Saccharomyces cerevisiae SXM1, Importin beta SMX1 [Q04175]

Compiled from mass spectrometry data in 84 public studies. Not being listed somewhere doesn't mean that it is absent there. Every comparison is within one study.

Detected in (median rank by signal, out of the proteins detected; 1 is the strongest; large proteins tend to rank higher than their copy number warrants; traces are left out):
cultured cells — #880 of 3200 (75 studies, middle half 660 to 1200)
meiotic cells — #1300 of 2600 (1 study)
colonies — #1400 of 2500 (1 study)

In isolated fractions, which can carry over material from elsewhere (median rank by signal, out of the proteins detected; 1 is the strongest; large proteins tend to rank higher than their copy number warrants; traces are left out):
cultured cells, ribosomes — #200 of 1900 (1 study)
cultured cells, soluble fraction — #570 of 2700 (1 study)
cultured cells, chromatin — #770 of 4600 (1 study)
cultured cells, cytosol — #610 of 2600 (1 study)
cultured cells, insoluble fraction — #710 of 3000 (2 studies, 570 to 840)

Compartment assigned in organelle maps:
nucleus — yeast cells
cytosol — yeast cells

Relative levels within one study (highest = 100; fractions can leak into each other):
fractions of cultured cells: cytosol 100, 3,000 g pellet 25, 12,000 g pellet 23, 6,000 g pellet 22, down to 78,000 g pellet 2

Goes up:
desiccated and rehydrated soluble fraction vs total lysate, in clarified lysate of Saccharomyces cerevisiae BY4742 cells from log-phase culture: 1.7× (n=3)

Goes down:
nitrogen limitation (C/N 50) vs carbon limitation, in Saccharomyces cerevisiae chemostat cultures at dilution rate 0.2 per hour: 1.4× (n=2)
tryptophan-lacking vs tryptophan-containing medium, both in hydroxyurea, in ymr1∆ inp53∆ mutant Saccharomyces cerevisiae cells: 1.9× (n=3)
10 mM 3-AT (15 min) vs untreated, monosome fraction, in sucrose gradient fractions of formaldehyde-crosslinked cytoplasmic extracts from Saccharomyces cerevisiae BY4741 cells: 5.2× (n=4)

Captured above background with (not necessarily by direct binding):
GFP-Sgt1 pull-down vs GFP alone, at 30 °C, in anti-GFP pull-downs from Saccharomyces cerevisiae cells expressing GFP or GFP-Sgt1: 2.1× (n=4)
GFP-Sgt1 pull-down vs GFP alone, after heat shock at 42 °C for 30 min, in anti-GFP pull-downs from Saccharomyces cerevisiae cells expressing GFP or GFP-Sgt1: 2.4× (n=4)
Tom6 wild-type trap-peptide pull-down vs cysteine-blocked control beads, in pull-downs with peptide-coupled SulfoLink beads from cytosolic fractions of Saccharomyces cerevisiae grown on glycerol medium: 6.2× (n=3)
Tom6 Pfa trap-peptide pull-down vs cysteine-blocked control beads, in pull-downs with peptide-coupled SulfoLink beads from cytosolic fractions of Saccharomyces cerevisiae grown on glycerol medium: 3.1× (n=3)

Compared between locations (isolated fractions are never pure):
pellet vs supernatant fraction, unstressed, in high-speed sedimentation fractions of cross-linked lysate of Saccharomyces cerevisiae cells expressing Myc-tagged Tpk3: 2× higher (n=3)